mrpl-16 – Mitochondrial Ribosomal Protein, Large in Caenorhabditis elegans [Q22140]

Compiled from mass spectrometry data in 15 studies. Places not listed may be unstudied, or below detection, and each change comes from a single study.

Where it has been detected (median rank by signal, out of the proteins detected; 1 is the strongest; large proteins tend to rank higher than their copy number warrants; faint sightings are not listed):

• gonad  #1300 of 2500 (1 study)
• whole body  #2000 of 5100 (4 studies, 1500 to 2700)
• whole organism  #2100 of 4500 (5 studies, 1400 to 2900)
• larva  #2100 of 3300 (1 study)
• whole animal  #3000 of 5000 (3 studies, 1700 to 3100)
• young adult  #3300 of 4900 (1 study)

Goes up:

• whole daf-2(e1370) mutant Caenorhabditis elegans larvae | L3 larvae (exiting dauer) vs dauer larvae | 6.9-fold (n=3)

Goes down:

• whole adult C. elegans worms | day 5 vs day 1 of adulthood, wild type | 1.9-fold (n=4)

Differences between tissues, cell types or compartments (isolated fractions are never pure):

• Caenorhabditis elegans | gonad vs intestine, single-worm tissue | 5.9-fold higher (n=6)